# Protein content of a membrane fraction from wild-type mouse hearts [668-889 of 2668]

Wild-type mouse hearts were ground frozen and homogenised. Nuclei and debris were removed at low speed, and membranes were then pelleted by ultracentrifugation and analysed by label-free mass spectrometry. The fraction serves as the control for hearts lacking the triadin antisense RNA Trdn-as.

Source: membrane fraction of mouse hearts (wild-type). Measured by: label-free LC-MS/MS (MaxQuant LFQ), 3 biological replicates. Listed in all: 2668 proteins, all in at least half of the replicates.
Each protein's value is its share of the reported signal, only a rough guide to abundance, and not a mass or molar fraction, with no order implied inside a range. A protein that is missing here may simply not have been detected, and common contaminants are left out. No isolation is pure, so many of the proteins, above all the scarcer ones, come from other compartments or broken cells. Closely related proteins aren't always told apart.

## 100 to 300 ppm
Abcb10 (ATP-binding cassette sub-family B member 10, mitochondrial): known location: mitochondrion; Abcb6 (ATP-binding cassette sub-family B member 6): known location: cell membrane and mitochondrion; Abcc1 (Multidrug resistance-associated protein 1): known location: cell membrane and basolateral cell membrane; Acad11 (Acyl-CoA dehydrogenase family member 11): known location: peroxisome and mitochondrion; Acadsb (Short/branched chain specific acyl-CoA dehydrogenase, mitochondrial): known location: mitochondrion; Ace (Angiotensin-converting enzyme): known location: cell membrane and cytoplasm; Acox1 (Peroxisomal acyl-coenzyme A oxidase 1): known location: peroxisome; Actn4 (Alpha-actinin-4): known location: nucleus and cytoplasm; Adck1 (AarF domain-containing protein kinase 1): known location: mitochondrion; Adipoq (Adiponectin): known location: secreted; Adprhl1 (Inactive ADP-ribosyltransferase ARH2): known location: cytoplasm and myofibril; Ahnak2; Ak4 (Adenylate kinase 4, mitochondrial): known location: mitochondrion; Akap1 (A-kinase anchor protein 1, mitochondrial): known location: mitochondrion and endoplasmic reticulum; Ap2b1 (AP-2 complex subunit beta): known location: cell membrane and membrane; Apoa4 (Apolipoprotein A-IV): known location: secreted; Aqp1 (Aquaporin-1): known location: cell membrane; Arf1/Arf3 (ADP-ribosylation factor 1): known location: Golgi and synapse; Arpc2 (Actin-related protein 2/3 complex subunit 2): known location: cytoplasm and cytoskeleton; Arpc3 (Actin-related protein 2/3 complex subunit 3): known location: cytoplasm and cytoskeleton; Bcs1l (Mitochondrial chaperone BCS1): known location: mitochondrion; C4b (Complement C4-B): known location: secreted and cell surface; Cacna2d1 (Voltage-dependent calcium channel subunit alpha-2/delta-1): known location: membrane and cell membrane; Cand2 (Cullin-associated NEDD8-dissociated protein 2): known location: nucleus; Cap1 (Adenylyl cyclase-associated protein 1): known location: cell membrane; Capza2 (F-actin-capping protein subunit alpha-2).
Capzb (F-actin-capping protein subunit beta): known location: cytoplasm and cytoskeleton; Ccdc127 (Coiled-coil domain-containing protein 127); Ccdc47 (PAT complex subunit CCDC47): known location: endoplasmic reticulum and rough endoplasmic reticulum membrane; Cct7 (T-complex protein 1 subunit eta): known location: cytoplasm; Cd163 (Scavenger receptor cysteine-rich type 1 protein M130): known location: secreted and cell membrane; Cd9 (CD9 antigen): known location: cell membrane and membrane; Cfl2 (Cofilin-2): known location: nucleus and cytoplasm; Cisd2 (CDGSH iron-sulfur domain-containing protein 2): known location: endoplasmic reticulum and mitochondrion; Clic4 (Chloride intracellular channel protein 4): known location: cytoplasm and cytoskeleton; Coa6 (Cytochrome c oxidase assembly factor 6 homolog): known location: mitochondrion; Coq7 (NADPH-dependent 3-demethoxyubiquinone 3-hydroxylase, mitochondrial): known location: mitochondrion; Ctnna1 (Catenin alpha-1): known location: cytoplasm and cytoskeleton; Cyb5r1 (NADH-cytochrome b5 reductase 1): known location: membrane; Dag1 (Dystroglycan 1): known location: secreted and extracellular space; Dbi (Acyl-CoA-binding protein): known location: endoplasmic reticulum and Golgi; Dcakd (Dephospho-CoA kinase domain-containing protein); Dctn2 (Dynactin subunit 2): known location: cytoplasm and cytoskeleton; Ddx3y (ATP-dependent RNA helicase DDX3Y): known location: cytoplasm and nucleus; Dhrs7 (Dehydrogenase/reductase SDR family member 7): known location: endoplasmic reticulum; Dnaja3 (DnaJ homolog subfamily A member 3, mitochondrial): known location: mitochondrion and cytoplasm; Dnpep (Aspartyl aminopeptidase): known location: cytoplasm; Dpysl2 (Dihydropyrimidinase-related protein 2): known location: cytoplasm and cytosol; Dync1h1 (Cytoplasmic dynein 1 heavy chain 1): known location: cytoplasm and cytoskeleton; Dysf (Dysferlin): known location: cell membrane and sarcolemma; Eef1b (Elongation factor 1-beta); Eef1e1 (Eukaryotic translation elongation factor 1 epsilon-1): known location: cytoplasm and nucleus.
Eef2 (Elongation factor 2): known location: cytoplasm and nucleus; Ehd1 (EH domain-containing protein 1): known location: recycling endosome membrane and early endosome membrane; Ehd4 (EH domain-containing protein 4): known location: early endosome membrane and recycling endosome membrane; Eif2s1 (Eukaryotic translation initiation factor 2 subunit 1): known location: cytoplasm and stress granule; Eif4a1 (Eukaryotic initiation factor 4A-I): known location: cytoplasm and perinuclear region; Eif5a (Eukaryotic translation initiation factor 5A-1): known location: cytoplasm and nucleus; Epb41l2 (Band 4.1-like protein 2): known location: cytoplasm and cytoskeleton; Eprs1 (Bifunctional glutamate/proline--tRNA ligase): known location: cytoplasm and cytosol; Esd (S-formylglutathione hydrolase): known location: cytoplasm and cytoplasmic vesicle; Ezr (Ezrin): known location: apical cell membrane and cell projection; FAM120A (Constitutive coactivator of PPAR-gamma-like protein 1): known location: cytoplasm and cell membrane; Flna (Filamin-A): known location: cytoplasm and cell cortex; Flot1 (Flotillin-1): known location: cell membrane and endosome; Fn3k (Fructosamine-3-kinase); G3bp1 (Ras GTPase-activating protein-binding protein 1): known location: cytoplasm and cytosol; Ganab (Neutral alpha-glucosidase AB): known location: endoplasmic reticulum and Golgi; Gatc (Glutamyl-tRNA(Gln) amidotransferase subunit C, mitochondrial): known location: mitochondrion; Gc (Vitamin D-binding protein): known location: secreted; Gcdh (Glutaryl-CoA dehydrogenase, mitochondrial): known location: mitochondrion; Gemin5 (Gem-associated protein 5): known location: nucleus and nucleoplasm; Glod4 (Glyoxalase domain-containing protein 4): known location: mitochondrion; Gnb1 (Guanine nucleotide-binding protein G(I)/G(S)/G(T) subunit beta-1); Gpc1 (Glypican-1): known location: cell membrane and endosome; Gpd1 (Glycerol-3-phosphate dehydrogenase [NAD(+)], cytoplasmic): known location: cytoplasm; Gys1 (Glycogen [starch] synthase, muscle); H1-2 (Histone H1.2): known location: nucleus and chromosome.
Hccs (Holocytochrome c-type synthase): known location: mitochondrion and membrane; Higd1a (HIG1 domain family member 1A, mitochondrial): known location: mitochondrion; Hint3 (Adenosine 5'-monophosphoramidase HINT3): known location: cytoplasm and nucleus; Hmox2 (Heme oxygenase 2): known location: microsome membrane and endoplasmic reticulum; Hnrnpa2b1 (Heterogeneous nuclear ribonucleoproteins A2/B1): known location: nucleus and nucleoplasm; Hras (GTPase HRas): known location: cell membrane and Golgi; Hsd11b1 (11-beta-hydroxysteroid dehydrogenase 1): known location: endoplasmic reticulum; Htra2 (Serine protease HTRA2, mitochondrial): known location: mitochondrion; Iars2 (Isoleucine--tRNA ligase, mitochondrial): known location: mitochondrion; Iba57 (Iron-sulfur cluster assembly factor IBA57, mitochondrial): known location: mitochondrion; Ifitm3 (Interferon-induced transmembrane protein 3): known location: cell membrane and late endosome membrane; Ighg3 (Ig gamma-3 chain C region): known location: cell membrane and secreted; Ighm (Immunoglobulin heavy constant mu): known location: secreted and cell membrane; Ilk (Scaffold protein ILK): known location: cell junction and focal adhesion; Isoc2a (Isochorismatase domain-containing protein 2A): known location: cytoplasm and nucleus; Itga7 (Integrin alpha-7): known location: membrane; Kars1 (Lysine--tRNA ligase): known location: cytoplasm and cytosol; Kif5b (Kinesin-1 heavy chain): known location: cytoplasm and cytoskeleton; Lamtor1 (Ragulator complex protein LAMTOR1): known location: lysosome and late endosome membrane; Lamtor3 (Ragulator complex protein LAMTOR3): known location: late endosome membrane; Limch1 (LIM and calponin homology domains-containing protein 1): known location: cytoplasm and cytoskeleton; Lrp1 (Prolow-density lipoprotein receptor-related protein 1): known location: cell membrane and membrane; Lrrc59 (Leucine-rich repeat-containing protein 59): known location: microsome membrane and endoplasmic reticulum; M6pr (Cation-dependent mannose-6-phosphate receptor): known location: lysosome; Maip1 (m-AAA protease-interacting protein 1, mitochondrial): known location: mitochondrion; Map7d1 (MAP7 domain-containing protein 1): known location: cytoplasm and cytoskeleton.
Mavs (Mitochondrial antiviral-signaling protein): known location: mitochondrion and peroxisome; Metap2 (Methionine aminopeptidase 2): known location: cytoplasm; Micu1 (Calcium uptake protein 1, mitochondrial): known location: mitochondrion; Mif (Macrophage migration inhibitory factor): known location: secreted and cytoplasm; Mrpl1 (Large ribosomal subunit protein uL1m): known location: mitochondrion; Mrpl10 (Large ribosomal subunit protein uL10m): known location: mitochondrion; Mrpl2 (Large ribosomal subunit protein uL2m): known location: mitochondrion; Mrpl21 (Large ribosomal subunit protein bL21m): known location: mitochondrion; Mrpl24 (Large ribosomal subunit protein uL24m): known location: mitochondrion; Mrpl3 (Large ribosomal subunit protein uL3m): known location: mitochondrion; Mrpl37 (Large ribosomal subunit protein mL37): known location: mitochondrion; Mrpl39 (Large ribosomal subunit protein mL39): known location: mitochondrion; Mrpl47 (Large ribosomal subunit protein uL29m): known location: mitochondrion; Mrpl50 (Large ribosomal subunit protein mL50): known location: mitochondrion; Mrpl57 (Large ribosomal subunit protein mL63): known location: mitochondrion; Mrpl9 (Large ribosomal subunit protein bL9m): known location: mitochondrion; Mrrf (Ribosome-recycling factor, mitochondrial): known location: mitochondrion; Mtarc2 (Mitochondrial amidoxime reducing component 2): known location: mitochondrion and peroxisome; Mtx1 (Metaxin-1): known location: mitochondrion; Mug1 (Murinoglobulin-1): known location: secreted; Myh4/Myh1 (Myosin-4): known location: cytoplasm and myofibril; Mylk3 (Myosin light chain kinase 3): known location: cytoplasm; Myo1c (Unconventional myosin-Ic): known location: cytoplasm and nucleus; Naalad2 (N-acetylated-alpha-linked acidic dipeptidase 2): known location: cell membrane; Napa (Alpha-soluble NSF attachment protein): known location: cell membrane; Ncl (Nucleolin): known location: nucleus and nucleolus.
Ncln (BOS complex subunit NCLN): known location: endoplasmic reticulum; Nfs1 (Cysteine desulfurase): known location: mitochondrion; Nherf2 (Na(+)/H(+) exchange regulatory cofactor NHE-RF2): known location: endomembrane system and nucleus; Nlrx1 (NLR family member X1): known location: mitochondrion; Npc1 (NPC intracellular cholesterol transporter 1): known location: late endosome membrane and lysosome; Nppa (Natriuretic peptides A): known location: secreted and perikaryon; Nutf2 (Nuclear transport factor 2): known location: cytoplasm and cytosol; Ociad2 (OCIA domain-containing protein 2): known location: endosome and mitochondrion; Pa2g4 (Proliferation-associated protein 2G4): known location: cytoplasm and nucleus; Pacsin2 (Protein kinase C and casein kinase substrate in neurons protein 2): known location: cytoplasm and cytoskeleton; Pam16 (Mitochondrial import inner membrane translocase subunit TIM16): known location: mitochondrion; Pcyox1 (Prenylcysteine oxidase 1): known location: lysosome; Pdia4 (Protein disulfide-isomerase A4): known location: endoplasmic reticulum and melanosome; Pdk2 ([Pyruvate dehydrogenase (acetyl-transferring)] kinase isozyme 2, mitochondrial): known location: mitochondrion; Pdlim5 (PDZ and LIM domain protein 5): known location: postsynaptic density and presynapse; Pfn1 (Profilin-1): known location: cytoplasm and cytoskeleton; Pgm1 (Phosphoglucomutase-1): known location: cytoplasm; Pitrm1 (Presequence protease, mitochondrial): known location: mitochondrion; Ppp2r1a (Serine/threonine-protein phosphatase 2A 65 kDa regulatory subunit A alpha isoform): known location: cytoplasm and nucleus; Prdx6 (Peroxiredoxin-6); Prxl2b (Prostamide/prostaglandin F synthase): known location: cytoplasm and cytosol; Psma5 (Proteasome subunit alpha type-5): known location: cytoplasm and nucleus; Psma7 (Proteasome subunit alpha type-7): known location: cytoplasm and nucleus; Psmb3 (Proteasome subunit beta type-3): known location: cytoplasm and nucleus; Psmb5 (Proteasome subunit beta type-5): known location: cytoplasm and nucleus; Psmc4 (26S proteasome regulatory subunit 6B): known location: cytoplasm and nucleus.
Psmc6 (26S proteasome regulatory subunit 10B): known location: cytoplasm and nucleus; Psmd13 (26S proteasome non-ATPase regulatory subunit 13); Ptcd3 (Small ribosomal subunit protein mS39): known location: mitochondrion; Qars1 (Glutamine--tRNA ligase): known location: cytoplasm and cytosol; Rab18 (Ras-related protein Rab-18): known location: endoplasmic reticulum and Golgi; Rab2a (Ras-related protein Rab-2A): known location: endoplasmic reticulum and melanosome; Rab35 (Ras-related protein Rab-35): known location: cell membrane and membrane; Rab5c (Ras-related protein Rab-5C): known location: cell membrane and early endosome membrane; Rars1 (Arginine--tRNA ligase, cytoplasmic): known location: cytoplasm and cytosol; Rdh13 (Retinol dehydrogenase 13): known location: mitochondrion; Retreg1 (Reticulophagy regulator 1): known location: Golgi and endoplasmic reticulum; Rhoa (Transforming protein RhoA): known location: cell membrane and cytoplasm; Rhot1 (Mitochondrial Rho GTPase 1): known location: mitochondrion; Romo1 (Reactive oxygen species modulator 1): known location: mitochondrion; Rpl23 (Large ribosomal subunit protein uL14): known location: cytoplasm; Rpl3 (Large ribosomal subunit protein uL3): known location: nucleus and nucleolus; Rpl36a (Large ribosomal subunit protein eL42): known location: cytoplasm; Rpl9 (Large ribosomal subunit protein uL6): known location: cytoplasm; Rras2 (Ras-related protein R-Ras2): known location: cell membrane and Golgi; Rrbp1 (Ribosome-binding protein 1): known location: endoplasmic reticulum; S100a6 (Protein S100-A6): known location: nucleus and cytoplasm; Sar1b (Small COPII coat GTPase SAR1B): known location: endoplasmic reticulum and Golgi; Sec22b (Vesicle-trafficking protein SEC22b): known location: endoplasmic reticulum and Golgi; Serbp1 (SERPINE1 mRNA-binding protein 1): known location: cytoplasm and nucleus; Serpina1b (Alpha-1-antitrypsin 1-2): known location: secreted; Serpina1e (Alpha-1-antitrypsin 1-5): known location: secreted.
Serpinh1 (Serpin H1): known location: endoplasmic reticulum; Slc12a7 (Solute carrier family 12 member 7): known location: cell membrane; Slc25a22 (Mitochondrial glutamate carrier 1): known location: mitochondrion; Slc27a1 (Long-chain fatty acid transport protein 1): known location: cell membrane and mitochondrion; Smpd1 (Sphingomyelin phosphodiesterase): known location: lysosome and lipid droplet; Snd1 (Staphylococcal nuclease domain-containing protein 1): known location: cytoplasm and nucleus; Spg7 (Mitochondrial inner membrane m-AAA protease component paraplegin): known location: mitochondrion; Steap3 (Metalloreductase STEAP3): known location: endosome membrane; Stoml2 (Stomatin-like protein 2, mitochondrial): known location: cell membrane and mitochondrion; Stx7 (Syntaxin-7): known location: early endosome membrane; Suclg2 (Succinate--CoA ligase [GDP-forming] subunit beta, mitochondrial): known location: mitochondrion; Surf1 (Surfeit locus protein 1): known location: mitochondrion; Synj2bp (Synaptojanin-2-binding protein): known location: mitochondrion and cytoplasm; Tars2 (Threonine--tRNA ligase, mitochondrial): known location: mitochondrion; Tars3 (Threonine--tRNA ligase 2, cytoplasmic): known location: cytoplasm and nucleus; Tbrg4 (FAST kinase domain-containing protein 4): known location: mitochondrion; Tecr (Very-long-chain enoyl-CoA reductase); Tecrl (Trans-2,3-enoyl-CoA reductase-like): known location: membrane and endoplasmic reticulum; Tfam (Transcription factor A, mitochondrial): known location: mitochondrion and nucleus; Tfrc (Transferrin receptor protein 1): known location: cell membrane and melanosome; Thy1 (Thy-1 membrane glycoprotein): known location: cell membrane; Timm44 (Mitochondrial import inner membrane translocase subunit TIM44): known location: mitochondrion; Timmdc1 (Complex I assembly factor TIMMDC1, mitochondrial): known location: mitochondrion; Tln2 (Talin-2): known location: cytoplasm and cell junction; Tmed7 (Transmembrane emp24 domain-containing protein 7); Tmem11 (Transmembrane protein 11, mitochondrial): known location: mitochondrion.
Tmem38a (Trimeric intracellular cation channel type A): known location: sarcoplasmic reticulum membrane and nucleus; Tmt1a (Methyltransferase like 7A1); Tomm70 (Mitochondrial import receptor subunit TOM70): known location: mitochondrion; Tpm4 (Tropomyosin alpha-4 chain): known location: cytoplasm and cytoskeleton; Trap1 (Heat shock protein 75 kDa, mitochondrial): known location: mitochondrion; Ttr (Transthyretin): known location: secreted; Txnrd2 (Thioredoxin reductase 2, mitochondrial): known location: mitochondrion; Uba1 (Ubiquitin-like modifier-activating enzyme 1): known location: cytoplasm and mitochondrion; Ube2m (NEDD8-conjugating enzyme Ubc12); Ugp2 (UTP--glucose-1-phosphate uridylyltransferase): known location: cytoplasm; Uqcc1 (Ubiquinol-cytochrome c reductase complex assembly factor 1): known location: mitochondrion and cytoplasmic vesicle; Vat1 (Synaptic vesicle membrane protein VAT-1 homolog): known location: cytoplasm and mitochondrion; Wdr1 (WD repeat-containing protein 1): known location: cytoplasm and cytoskeleton; Wdr37 (WD repeat-containing protein 37): known location: cytoplasm and nucleus.